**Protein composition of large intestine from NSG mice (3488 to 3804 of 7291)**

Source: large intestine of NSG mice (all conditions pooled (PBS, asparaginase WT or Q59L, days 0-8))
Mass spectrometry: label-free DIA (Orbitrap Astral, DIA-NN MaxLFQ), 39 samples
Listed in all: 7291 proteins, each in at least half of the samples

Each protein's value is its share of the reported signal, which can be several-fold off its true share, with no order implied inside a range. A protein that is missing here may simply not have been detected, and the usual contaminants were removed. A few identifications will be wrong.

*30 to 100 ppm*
Abhd16a [Q9Z1Q2]
Acnat2 [Q8BGG9]
Agpat1 [O35083]
Akt1s1 [Q9D1F4]
Alg8 [Q6P8H8]
App [P12023]
Aqr [Q8CFQ3]
Arhgef11 [Q68FM7]
Asap1 [Q9QWY8]
Bckdk [O55028]
Borcs5 [Q9D920]
Brcc3 [P46737]
Brix1 [Q9DCA5]
Ca13 [Q9D6N1]
Camsap3 [Q80VC9]
Cc2d1a [Q8K1A6]
Cdc42ep4 [Q9JM96]
Cdhr2 [E9Q7P9]
Cdhr5 [Q8VHF2]
Cdk1 [P11440]
Cdk5 [P49615]
Chid1 [Q922Q9]
Cntln [A2AM05]
Commd3 [Q63829]
Crnkl1 [P63154]
Cux1 [P53564]
Cyria [Q8BHZ0]
Ddrgk1 [Q80WW9]
Dhcr24 [Q8VCH6]
Dnah7c [A0A087WR13]
Dnaja4 [Q9JMC3]
Dnajb2 [Q9QYI5]
Dnajc7 [Q9QYI3]
Dnajc8 [Q6NZB0]
Dock9 [Q8BIK4]
Echdc2 [Q3TLP5]
Eif2b2 [Q99LD9]
Eif2s3y [Q9Z0N2]
Emg1 [O35130]
Enah [Q03173]
Esrp2 [Q8K0G8]
Exoc1 [Q8R3S6]
Exosc4 [Q921I9]
Fcsk [Q7TMC8]
Fer1l6 [E0CZ42]
Fermt1 [P59113]
Fkbp7 [O54998]
Fth1 [P09528]
Fv4 [P11370]
Fxn [O35943]
Gabarapl2 [P60521]
Gbp9 [Q8BTS3]
Git1 [Q68FF6]
Gmpr2 [Q99L27]
Hbs1l [Q69ZS7]
Ifit3 [Q64345]
Ildr1 [Q8CBR1]
Irf2bp1 [Q8R3Y8]
Irf3 [P70671]
Kctd10 [Q922M3]
Lemd3 [Q9WU40]
Lgals8 [Q9JL15]
Limk2 [O54785]
Loxl1 [P97873]
Lsm6 [P62313]
Magt1 [Q9CQY5]
Mapk9 [Q9WTU6]
Matn2 [O08746]
Mlkl [Q9D2Y4]
Mrpl2 [Q9D773]
Mrpl23 [O35972]
Mrpl30 [Q9D7N6]
Msmo1 [Q9CRA4]
Naa25 [Q8BWZ3]
Ndufaf1 [Q9CWX2]
Nt5e [Q61503]
Nup107 [Q8BH74]
Nup133 [Q8R0G9]
Otud6b [Q8K2H2]
Pars2 [Q8CFI5]
Pcmtd1 [P59913]
Pcyox1l [Q8C7K6]
Pdk2 [Q9JK42]
Pes1 [Q9EQ61]
Plekhf1 [Q3TB82]
Plekhf2 [Q91WB4]
Plpp3 [Q99JY8]
Pomp [Q9CQT5]
Ppat [Q8CIH9]
Ppp1r18 [Q8BQ30]
Prcp [Q7TMR0]
Prkcb [P68404]
Prune1 [Q8BIW1]
Psmg1 [Q9JK23]
Psmg2 [Q9EST4]
Pus1 [Q9WU56]
Q6PIU9 – Uncharacterized protein FLJ45252 homolog
Q8C3W1 – Uncharacterized protein C1orf198 homolog
Qki [Q9QYS9]
Qtrt1 [Q9JMA2]
Rab10 [P61027]
Rab22a [P35285]
Rad21 [Q61550]
Rai14 [Q9EP71]
Rhot1 [Q8BG51]
Rnf181 [Q9CY62]
Rrm1 [P07742]
Rtf2 [Q99K95]
Sec61g [P60060]
Serpinf2 [Q61247]
Sh2d4a [Q9D7V1]
Sik3 [Q6P4S6]
Slc1a5 [P51912]
Slc2a4 [P14142]
Srpk2 [O54781]
Srpra [Q9DBG7]
Srxn1 [Q9D975]
Stab1 [Q8R4Y4]
Strbp [Q91WM1]
Sun1 [Q9D666]
Syt1 [P46096]
Tacc2 [Q9JJG0]
Tagln3 [Q9R1Q8]
Taok3 [Q8BYC6]
Tbc1d13 [Q8R3D1]
Thoc6 [Q5U4D9]
Timm23 [Q9WTQ8]
Timmdc1 [Q8BUY5]
Tmem33 [Q9CR67]
Tnpo3 [Q6P2B1]
Tomm34 [Q9CYG7]
Tor3a [Q9ER38]
Tpcn1 [Q9EQJ0]
Tra2b [P62996]
Trappc5 [Q9CQA1]
Tspan15 [F7BWT7]
Twf2 [Q9Z0P5]
Txnip [Q8BG60]
Ubap2 [Q91VX2]
Ube2q1 [Q7TSS2]
Ube2z [Q3UE37]
Ubr1 [O70481]
Ugt2b1 [Q8R084]
Ugt2b17 [P17717]
Vps35l [Q8BWQ6]
Wdr13 [Q91V09]
Ylpm1 [Q9R0I7]
Zc3h11a [Q6NZF1]
Zc3h14 [Q8BJ05]
Zpr1 [Q62384]

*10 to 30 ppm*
Abca9 [Q8K449]
Abcb11 [Q9QY30]
Abcb8 [Q9CXJ4]
Abcf3 [Q8K268]
Acap2 [Q6ZQK5]
Ace [P09470]
Acot8 [P58137]
Actr1b [Q8R5C5]
Afg1l [Q3V384]
Agpat3 [Q9D517]
Agps [Q8C0I1]
Alg2 [Q9DBE8]
Ank1 [Q02357]
Antkmt [Q501J2]
Arhgef5 [E9Q7D5]
Arih1 [Q9Z1K5]
Armc6 [Q8BNU0]
Arsk [Q9D2L1]
Art3 [Q8R2G4]
Atg5 [Q99J83]
Atpaf1 [Q811I0]
Bcl2l14 [Q9CPT0]
Bod1l [E9Q6J5]
Bpnt2 [Q80V26]
C2cd5 [Q7TPS5]
Ca12 [Q8CI85]
Cadm1 [Q8R5M8]
Cd9 [P40240]
Cdc73 [Q8JZM7]
Cdk2 [P97377]
Cdk4 [P30285]
Cdk9 [Q99J95]
Cdkn2aipnl [Q9D211]
Champ1 [Q8K327]
Chd1l [Q9CXF7]
Chmp2a [Q9DB34]
Chtop [Q9CY57]
Clasp2 [Q8BRT1]
Cldn15 [Q9Z0S5]
Clock [O08785]
Cntn1 [P12960]
Commd5 [Q8R395]
Commd7 [Q8BG94]
Cpeb4 [Q7TN98]
Cpsf2 [O35218]
Cracr2a [Q3UP38]
Csf2rb [P26955]
Ctnna2 [Q61301]
Cyp3a13 [Q64464]
Dda1 [Q9D9Z5]
Dennd4c [A6H8H2]
Dhx29 [Q6PGC1]
Dis3 [Q9CSH3]
Dock7 [Q8R1A4]
Dvl3 [Q61062]
Enpp5 [Q9EQG7]
Ergic3 [Q9CQE7]
Ermp1 [Q3UVK0]
Fam83e [Q80XS7]
Far1 [Q922J9]
Fntb [Q8K2I1]
Fyco1 [Q8VDC1]
Galns [Q571E4]
Gcat [O88986]
Gng10 [Q9CXP8]
Gpaa1 [Q9WTK3]
Gpalpp1 [Q69ZC8]
Gpat3 [Q8C0N2]
Gtf2b [P62915]
Heatr1 [G3X9B1]
Hebp1 [Q9R257]
Hip1 [Q8VD75]
Il36b [Q9D6Z6]
Isy1 [Q69ZQ2]
Itpk1 [Q8BYN3]
Lrrc8a [Q80WG5]
Lss [Q8BLN5]
Man1a2 [P39098]
Mapkapk2 [P49138]
Mgat5 [Q8R4G6]
Mink1 [Q9JM52]
Mmgt1 [Q8K273]
Mpp7 [Q8BVD5]
Mrpl11 [Q9CQF0]
Mta3 [Q924K8]
Myadm [O35682]
Naa20 [P61600]
Ncam2 [O35136]
Ncoa5 [Q91W39]
Ndel1 [Q9ERR1]
Nectin3 [Q9JLB9]
Ngrn [Q99KS2]
Nudt16l1 [Q8VHN8]
Obscn [A2AAJ9]
Ovca2 [Q9D7E3]
Parg [O88622]
Pex3 [Q9QXY9]
Pgs1 [Q8BHF7]
Pkn1 [P70268]
Pld1 [Q9Z280]
Podxl [Q9R0M4]
Ppfia1 [B2RXQ2]
Ppm1f [Q8CGA0]
Praf2 [Q9JIG8]
Prim1 [P20664]
Prkag2 [Q91WG5]
Psph [Q99LS3]
Ptpre [P49446]
Pwp1 [Q99LL5]
Ralb [Q9JIW9]
Rap2c [Q8BU31]
Rbm6 [S4R1W5]
Rbm7 [Q9CQT2]
Relch [Q148V7]
Rgs7 [O54829]
Rnf20 [Q5DTM8]
Rnf40 [Q3U319]
Rngtt [O55236]
Rpap3 [Q9D706]
Rsrc2 [A2RTL5]
Rufy3 [Q9D394]
Rwdd4 [Q9CPR1]
Sbf1 [Q6ZPE2]
Scrn1 [Q9CZC8]
Scyl1 [Q9EQC5]
Scyl2 [Q8CFE4]
Sdc4 [O35988]
Sfxn2 [Q925N2]
Sh3gl2 [Q62420]
Sh3kbp1 [Q8R550]
Sirt5 [Q8K2C6]
Skic3 [F8VPK0]
Slc9a3 [G3X939]
Smurf1 [Q9CUN6]
Sntb1 [Q99L88]
Sntg2 [Q925E0]
Snx18 [Q91ZR2]
Specc1 [Q5SXY1]
Specc1l [Q2KN98]
Speg [Q62407]
Stambp [Q9CQ26]
Strn3 [Q9ERG2]
Supt6h [Q62383]
Tacc1 [Q6Y685]
Tbc1d10b [Q8BHL3]
Tbl2 [Q9R099]
Tmem263 [Q9DAM7]
Trim31 [Q8R0K2]
Ube2a [Q9Z255]
Ubfd1 [Q78JW9]
Uqcc2 [Q9CQY6]
Uqcc6 [Q8BTC1]
Vars2 [Q3U2A8]
Vdr [P48281]
Vmac [Q8BP01]
Vps18 [Q8R307]
Vps33b [P59016]
Vps51 [Q3UVL4]
Vrk1 [Q80X41]
Vwa1 [Q8R2Z5]
Wdr11 [Q8K1X1]
Wdr26 [Q8C6G8]
Wdr33 [Q8K4P0]
Wipf1 [Q8K1I7]
Xaf1 [Q5NBU8]
Yars2 [Q8BYL4]
Zc3h4 [Q6ZPZ3]